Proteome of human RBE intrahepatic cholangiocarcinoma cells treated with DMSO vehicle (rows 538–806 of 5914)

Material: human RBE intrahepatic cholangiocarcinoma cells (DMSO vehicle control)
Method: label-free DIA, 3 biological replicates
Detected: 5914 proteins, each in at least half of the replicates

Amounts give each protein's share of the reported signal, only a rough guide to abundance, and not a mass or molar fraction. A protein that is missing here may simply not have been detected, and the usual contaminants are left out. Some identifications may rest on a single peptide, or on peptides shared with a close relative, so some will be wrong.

| Gene | Name | Share (%) |
| --- | --- | --- |
| ANAPC15 | Anaphase-promoting complex subunit 15 | 0.032 |
| NARS1 | Asparagine--tRNA ligase, cytoplasmic | 0.032 |
| EEF1A2 | Elongation factor 1-alpha 2 | 0.032 |
| ANXA7 | Annexin A7 | 0.032 |
| TMEM258 | Dolichyl-diphosphooligosaccharide--protein glycosyltransferase subunit TMEM258 | 0.032 |
| UQCRC2 | Cytochrome b-c1 complex subunit 2, mitochondrial | 0.032 |
| IQGAP1 | Ras GTPase-activating-like protein IQGAP1 | 0.032 |
| MYH11 | Myosin-11 | 0.032 |
| ALDH7A1 | Alpha-aminoadipic semialdehyde dehydrogenase | 0.032 |
| RPS15A | Small ribosomal subunit protein uS8 | 0.032 |
| SRRM2 | Serine/arginine repetitive matrix protein 2 | 0.032 |
| TMOD3 | Tropomodulin-3 | 0.032 |
| ATP2A2 | Sarcoplasmic/endoplasmic reticulum calcium ATPase 2 | 0.032 |
| PTBP1 | Polypyrimidine tract-binding protein 1 | 0.032 |
| KRAS | GTPase KRas | 0.032 |
| YME1L1 | ATP-dependent zinc metalloprotease YME1L1 | 0.032 |
| AIFM1 | Apoptosis-inducing factor 1, mitochondrial | 0.031 |
| RANBP2 | E3 SUMO-protein ligase RanBP2 | 0.031 |
| HSD17B4 | Peroxisomal multifunctional enzyme type 2 | 0.031 |
| PSMA5 | Proteasome subunit alpha type-5 | 0.031 |
| ACOT7 | Cytosolic acyl coenzyme A thioester hydrolase | 0.031 |
| SLC27A4 | Long-chain fatty acid transport protein 4 | 0.031 |
| CD2AP | CD2-associated protein | 0.031 |
| ALDH2 | Aldehyde dehydrogenase, mitochondrial | 0.031 |
| STAMBPL1 | AMSH-like protease | 0.031 |
| RNPEP | Aminopeptidase B | 0.031 |
| SLC25A3 | Solute carrier family 25 member 3 | 0.031 |
| PAPSS2 | Bifunctional 3'-phosphoadenosine 5'-phosphosulfate synthase 2 | 0.031 |
| PSMC2 | 26S proteasome regulatory subunit 7 | 0.031 |
| SERPINB6 | Serpin B6 | 0.031 |
| RHOC | Rho-related GTP-binding protein RhoC | 0.031 |
| MAPRE1 | Microtubule-associated protein RP/EB family member 1 | 0.031 |
| DYNLRB1 | Dynein light chain roadblock-type 1 | 0.031 |
| PPM1G | Protein phosphatase 1G | 0.031 |
| LYPLA1 | Acyl-protein thioesterase 1 | 0.031 |
| CCT7 | T-complex protein 1 subunit eta | 0.031 |
| KPNA6 | Importin subunit alpha-7 | 0.03 |
| CSE1L | Exportin-2 | 0.03 |
| LETM1 | Mitochondrial proton/calcium exchanger protein | 0.03 |
| GNAI2 | Guanine nucleotide-binding protein G(i) subunit alpha-2 | 0.03 |
| HMGB1 | High mobility group protein B1 | 0.03 |
| TNPO1 | Transportin-1 | 0.03 |
| ETHE1 | Persulfide dioxygenase ETHE1, mitochondrial | 0.03 |
| PDCD6IP | Programmed cell death 6-interacting protein | 0.03 |
| RRP12 | RRP12-like protein | 0.03 |
| RAC1 | Ras-related C3 botulinum toxin substrate 1 | 0.03 |
| VAT1 | Synaptic vesicle membrane protein VAT-1 homolog | 0.03 |
| DARS1 | Aspartate--tRNA ligase, cytoplasmic | 0.03 |
| PMM2 | Phosphomannomutase 2 | 0.03 |
| PFKL | ATP-dependent 6-phosphofructokinase, liver type | 0.03 |
| DNAH7 | Dynein axonemal heavy chain 7 | 0.03 |
| RRM1 | Ribonucleoside-diphosphate reductase large subunit | 0.03 |
| SRSF11 | Serine/arginine-rich splicing factor 11 | 0.03 |
| SYN1 | Synapsin-1 | 0.03 |
| RNH1 | Ribonuclease inhibitor | 0.029 |
| NAT10 | RNA cytidine acetyltransferase | 0.029 |
| CBR1 | Carbonyl reductase [NADPH] 1 | 0.029 |
| PSMD3 | 26S proteasome non-ATPase regulatory subunit 3 | 0.029 |
| ANXA4 | Annexin A4 | 0.029 |
| RAB9A/RAB9B | Ras-related protein Rab-9A | 0.029 |
| TBCA | Tubulin-specific chaperone A | 0.029 |
| DDX47 | Probable ATP-dependent RNA helicase DDX47 | 0.029 |
| EHD1 | EH domain-containing protein 1 | 0.029 |
| ERH | Enhancer of rudimentary homolog | 0.029 |
| TXNDC17 | Thioredoxin domain-containing protein 17 | 0.029 |
| MCM2 | DNA replication licensing factor MCM2 | 0.029 |
| NSF | Vesicle-fusing ATPase | 0.029 |
| NME2 | Nucleoside diphosphate kinase B | 0.029 |
| TARDBP | TAR DNA-binding protein 43 | 0.029 |
| SRSF7 | Serine/arginine-rich splicing factor 7 | 0.029 |
| PPA1 | Inorganic pyrophosphatase | 0.029 |
| NKRF | NF-kappa-B-repressing factor | 0.029 |
| DDX42 | ATP-dependent RNA helicase DDX42 | 0.029 |
| SEZ6 | Seizure protein 6 homolog | 0.029 |
| RPS20 | Small ribosomal subunit protein uS10 | 0.029 |
| MTDH | Protein LYRIC | 0.029 |
| PSAP | Prosaposin | 0.029 |
| RFC4 | Replication factor C subunit 4 | 0.029 |
| SDHB | Succinate dehydrogenase [ubiquinone] iron-sulfur subunit, mitochondrial | 0.029 |
| EDF1 | Endothelial differentiation-related factor 1 | 0.029 |
| IPO7 | Importin-7 | 0.028 |
| TPD52L2 | Tumor protein D54 | 0.028 |
| RPS15 | Small ribosomal subunit protein uS19 | 0.028 |
| SBDS | Ribosome maturation protein SBDS | 0.028 |
| DDX6 | Probable ATP-dependent RNA helicase DDX6 | 0.028 |
| ACSL3 | Fatty acid CoA ligase Acsl3 | 0.028 |
| CTPS1 | CTP synthase 1 | 0.028 |
| RAB11B | Ras-related protein Rab-11B | 0.028 |
| HNRNPL | Heterogeneous nuclear ribonucleoprotein L | 0.028 |
| TMEM33 | Transmembrane protein 33 | 0.028 |
| NIPSNAP1 | Protein NipSnap homolog 1 | 0.028 |
| SEC23B | Protein transport protein Sec23B | 0.028 |
| CTNND1 | Catenin delta-1 | 0.028 |
| CAPN1 | Calpain-1 catalytic subunit | 0.028 |
| QARS1 | Glutamine--tRNA ligase | 0.028 |
| HNRNPAB | Heterogeneous nuclear ribonucleoprotein A/B | 0.028 |
| MTHFD1L | Monofunctional C1-tetrahydrofolate synthase, mitochondrial | 0.028 |
| CALR | Calreticulin | 0.028 |
| NOLC1 | Nucleolar and coiled-body phosphoprotein 1 | 0.028 |
| RPL10A | Large ribosomal subunit protein uL1 | 0.028 |
| IDH3A | Isocitrate dehydrogenase [NAD] subunit alpha, mitochondrial | 0.027 |
| SEPTIN2 | Septin-2 | 0.027 |
| CCT5 | T-complex protein 1 subunit epsilon | 0.027 |
| EGFR | Epidermal growth factor receptor | 0.027 |
| RETREG3 | Reticulophagy regulator 3 | 0.027 |
| LIG1 | DNA ligase 1 | 0.027 |
| ACTR2 | Actin-related protein 2 | 0.027 |
| FRG1 | Protein FRG1 | 0.027 |
| GNA13 | Guanine nucleotide-binding protein subunit alpha-13 | 0.027 |
| MAP1B | Microtubule-associated protein 1B | 0.027 |
| HSPA1L | Heat shock 70 kDa protein 1-like | 0.027 |
| ERLIN2 | Erlin-2 | 0.027 |
| EMG1 | Ribosomal RNA small subunit methyltransferase NEP1 | 0.027 |
| RAB14 | Ras-related protein Rab-14 | 0.027 |
| YWHAG | 14-3-3 protein gamma | 0.027 |
| PSMD9 | 26S proteasome non-ATPase regulatory subunit 9 | 0.027 |
| HPRT1 | Hypoxanthine-guanine phosphoribosyltransferase | 0.027 |
| REM2 | GTP-binding protein REM 2 | 0.027 |
| RTCB | RNA-splicing ligase RtcB homolog | 0.027 |
| TES | Testin | 0.027 |
| SF3B2 | Splicing factor 3B subunit 2 | 0.027 |
| IPO9 | Importin-9 | 0.027 |
| CYC1 | Cytochrome c1, heme protein, mitochondrial | 0.027 |
| IMMT | MICOS complex subunit MIC60 | 0.027 |
| FLII | Protein flightless-1 homolog | 0.027 |
| ECI1 | Enoyl-CoA delta isomerase 1, mitochondrial | 0.027 |
| GNB2 | Guanine nucleotide-binding protein G(I)/G(S)/G(T) subunit beta-2 | 0.027 |
| FKBP9 | Peptidyl-prolyl cis-trans isomerase FKBP9 | 0.027 |
| DUT | Deoxyuridine 5'-triphosphate nucleotidohydrolase, mitochondrial | 0.026 |
| ACTR3 | Actin-related protein 3 | 0.026 |
| BUB3 | Mitotic checkpoint protein BUB3 | 0.026 |
| RPL27 | Large ribosomal subunit protein eL27 | 0.026 |
| DECR1 | 2,4-dienoyl-CoA reductase [(3E)-enoyl-CoA-producing], mitochondrial | 0.026 |
| ALDOC | Fructose-bisphosphate aldolase C | 0.026 |
| DDX17 | Probable ATP-dependent RNA helicase DDX17 | 0.026 |
| CELF1 | CUG triplet repeat, RNA binding protein 1, isoform CRA_c | 0.026 |
| SLC3A2 | Amino acid transporter heavy chain SLC3A2 | 0.026 |
| TOP1 | DNA topoisomerase 1 | 0.026 |
| PPAT | Amidophosphoribosyltransferase | 0.026 |
| PDIA4 | Protein disulfide-isomerase A4 | 0.026 |
| HINT1 | Adenosine 5'-monophosphoramidase HINT1 | 0.026 |
| H2AX | Histone H2AX | 0.026 |
| STAT1 | Signal transducer and activator of transcription 1-alpha/beta | 0.026 |
| TK1 | Thymidine kinase, cytosolic | 0.026 |
| PNP | Purine nucleoside phosphorylase | 0.026 |
| VAPA | Vesicle-associated membrane protein-associated protein A | 0.026 |
| GSTP1 | Glutathione S-transferase P | 0.026 |
| AKR1A1 | Aldo-keto reductase family 1 member A1 | 0.026 |
| BOP1 | Ribosome biogenesis protein BOP1 | 0.026 |
| COLGALT1 | Procollagen galactosyltransferase 1 | 0.026 |
| PSMA6 | Proteasome subunit alpha type-6 | 0.026 |
| ACO2 | Aconitate hydratase, mitochondrial | 0.026 |
| CDKN2AIPNL | CDKN2AIP N-terminal-like protein | 0.026 |
| TCOF1 | Treacle protein | 0.026 |
| CBX3 | Chromobox protein homolog 3 | 0.026 |
| RPL14 | Large ribosomal subunit protein eL14 | 0.026 |
| LRBA | Lipopolysaccharide-responsive and beige-like anchor protein | 0.026 |
| RPL31 | Large ribosomal subunit protein eL31 | 0.026 |
| SSBP1 | Single-stranded DNA-binding protein, mitochondrial | 0.025 |
| DENND2A | DENN domain-containing protein 2A | 0.025 |
| USP5 | Ubiquitin carboxyl-terminal hydrolase 5 | 0.025 |
| EEF1E1 | Eukaryotic translation elongation factor 1 epsilon-1 | 0.025 |
| RAB18 | Ras-related protein Rab-18 | 0.025 |
| ATP6V0D1 | V-type proton ATPase subunit d 1 | 0.025 |
| SRP9 | Signal recognition particle 9 kDa protein | 0.025 |
| PSMB2 | Proteasome subunit beta type-2 | 0.025 |
| CCAR2 | Cell cycle and apoptosis regulator protein 2 | 0.025 |
| CPT2 | Carnitine O-palmitoyltransferase 2, mitochondrial | 0.025 |
| DDX23 | Probable ATP-dependent RNA helicase DDX23 | 0.025 |
| TSPO | Translocator protein | 0.025 |
| EXOSC6 | Exosome complex component MTR3 | 0.025 |
| PFDN2 | Prefoldin subunit 2 | 0.025 |
| PSMC6 | 26S proteasome regulatory subunit 10B | 0.025 |
| TPR | Nucleoprotein TPR | 0.025 |
| RAE1 | mRNA export factor RAE1 | 0.025 |
| AFG3L2 | Mitochondrial inner membrane m-AAA protease component AFG3L2 | 0.025 |
| ATAD3A | ATPase family AAA domain-containing protein 3A | 0.025 |
| THOC3 | THO complex subunit 3 | 0.025 |
| NOP56 | Nucleolar protein 56 | 0.025 |
| PYCR1 | Pyrroline-5-carboxylate reductase 1, mitochondrial | 0.024 |
| SNRPA | U1 small nuclear ribonucleoprotein A | 0.024 |
| RANGAP1 | Ran GTPase-activating protein 1 | 0.024 |
| EHD4 | EH domain-containing protein 4 | 0.024 |
| CSRP1 | Cysteine and glycine-rich protein 1 | 0.024 |
| NSUN7 | Putative methyltransferase NSUN7 | 0.024 |
| MAGOH | Protein mago nashi homolog | 0.024 |
| EIF3D | Eukaryotic translation initiation factor 3 subunit D | 0.024 |
| SMARCA5 | SWI/SNF-related matrix-associated actin-dependent regulator of chromatin subfamily A member 5 | 0.024 |
| ATP6V1B2 | V-type proton ATPase subunit B, brain isoform | 0.024 |
| CDC37 | Hsp90 co-chaperone Cdc37 | 0.024 |
| TTC1 | Tetratricopeptide repeat protein 1 | 0.024 |
| ETFB | Electron transfer flavoprotein subunit beta | 0.024 |
| SLC25A13 | Electrogenic aspartate/glutamate antiporter SLC25A13, mitochondrial | 0.024 |
| TJP1 | Tight junction protein 1 | 0.024 |
| RBM3 | RNA-binding protein 3 | 0.024 |
| NTPCR | Cancer-related nucleoside-triphosphatase | 0.024 |
| H2BK1 | Histone H2B type 2-K1 | 0.024 |
| SCRIB | Protein scribble homolog | 0.024 |
| PPP2CA | Serine/threonine-protein phosphatase 2A catalytic subunit alpha isoform | 0.024 |
| DARS2 | Aspartate--tRNA ligase, mitochondrial | 0.024 |
| KARS1 | Lysine--tRNA ligase | 0.024 |
| PSMC4 | 26S proteasome regulatory subunit 6B | 0.024 |
| PSPC1 | Paraspeckle component 1 | 0.024 |
| DPYSL3 | Dihydropyrimidinase-related protein 3 | 0.023 |
| TMX3 | Protein disulfide-isomerase TMX3 | 0.023 |
| NOB1 | RNA-binding protein NOB1 | 0.023 |
| QTRT1 | Queuine tRNA-ribosyltransferase catalytic subunit 1 | 0.023 |
| ABCE1 | ATP-binding cassette sub-family E member 1 | 0.023 |
| C1QBP | Complement component 1 Q subcomponent-binding protein, mitochondrial | 0.023 |
| TMED10 | Transmembrane emp24 domain-containing protein 10 | 0.023 |
| NEFL | Neurofilament light polypeptide | 0.023 |
| HCFC1 | Host cell factor 1 | 0.023 |
| LSM5 | U6 snRNA-associated Sm-like protein LSm5 | 0.023 |
| VPS26A | Vacuolar protein sorting-associated protein 26A | 0.023 |
| NCAPD2 | Condensin complex subunit 1 | 0.023 |
| EIF1 | Eukaryotic translation initiation factor 1 | 0.023 |
| EIF3CL/EIF3C | Eukaryotic translation initiation factor 3 subunit C-like protein | 0.023 |
| ST13 | Hsc70-interacting protein | 0.023 |
| RPS28 | Small ribosomal subunit protein eS28 | 0.023 |
| SLC25A4 | ADP/ATP translocase 1 | 0.023 |
| HMGA1 | High mobility group protein HMG-I/HMG-Y | 0.023 |
| S100A10 | Protein S100-A10 | 0.023 |
| SCCPDH | Saccharopine dehydrogenase-like oxidoreductase | 0.023 |
| XPO1 | Exportin-1 | 0.023 |
| RPL7L1 | Ribosomal protein uL30-like | 0.023 |
| MT-CO2 | Cytochrome c oxidase subunit 2 | 0.023 |
| LSM4 | U6 snRNA-associated Sm-like protein LSm4 | 0.023 |
| CACYBP | Calcyclin-binding protein | 0.023 |
| MAT2B | Methionine adenosyltransferase 2 subunit beta | 0.023 |
| SMAD1 | Mothers against decapentaplegic homolog 1 | 0.023 |
| SRP14 | Signal recognition particle 14 kDa protein | 0.023 |
| ARCN1 | Coatomer subunit delta | 0.023 |
| TAX1BP3 | Tax1-binding protein 3 | 0.023 |
| RCC2 | Protein RCC2 | 0.023 |
| RBBP4 | Histone-binding protein RBBP4 | 0.023 |
| NT5E | 5'-nucleotidase | 0.023 |
| EML4 | Echinoderm microtubule-associated protein-like 4 | 0.023 |
| MRPS23 | Small ribosomal subunit protein mS23 | 0.023 |
| POLDIP2 | Polymerase delta-interacting protein 2 | 0.023 |
| MRPS7 | Small ribosomal subunit protein uS7m | 0.023 |
| SUMF2 | Inactive C-alpha-formylglycine-generating enzyme 2 | 0.023 |
| BAG6 | Large proline-rich protein BAG6 | 0.023 |
| MRPL10 | Large ribosomal subunit protein uL10m | 0.022 |
| SQSTM1 | Sequestosome-1 | 0.022 |
| CDC123 | Translation initiation factor eIF2 assembly protein | 0.022 |
| CTNNB1 | Catenin beta-1 | 0.022 |
| PUS7 | Pseudouridylate synthase 7 homolog | 0.022 |
| COX7C | Cytochrome c oxidase subunit 7C, mitochondrial | 0.022 |
| EIF5 | Eukaryotic translation initiation factor 5 | 0.022 |
| PSMC5 | 26S proteasome regulatory subunit 8 | 0.022 |
| SMAD3 | Mothers against decapentaplegic homolog 3 | 0.022 |
| CANX | Calnexin | 0.022 |
| GRIPAP1 | GRIP1-associated protein 1 | 0.022 |
| PRPF4 | U4/U6 small nuclear ribonucleoprotein Prp4 | 0.022 |
| CAND1 | Cullin-associated NEDD8-dissociated protein 1 | 0.022 |
| RPLP1 | Large ribosomal subunit protein P1 | 0.022 |
| HRAS | GTPase HRas | 0.022 |
| RPS6KA3 | Ribosomal protein S6 kinase alpha-3 | 0.022 |
| PSMD1 | 26S proteasome non-ATPase regulatory subunit 1 | 0.022 |
| MCM4 | DNA replication licensing factor MCM4 | 0.022 |
| HARS1 | Histidine--tRNA ligase, cytoplasmic | 0.022 |
| CREB1 | Cyclic AMP-responsive element-binding protein 1 | 0.022 |
| EIF2S3 | Eukaryotic translation initiation factor 2 subunit 3 | 0.022 |
| ALDH9A1 | 4-trimethylaminobutyraldehyde dehydrogenase | 0.022 |
| SLC2A1 | Solute carrier family 2, facilitated glucose transporter member 1 | 0.022 |
| EMC6 | ER membrane protein complex subunit 6 | 0.022 |
| PRPF6 | Pre-mRNA-processing factor 6 | 0.022 |
| NHERF1 | Na(+)/H(+) exchange regulatory cofactor NHE-RF1 | 0.022 |
| C11orf98 | Uncharacterized protein C11orf98 | 0.022 |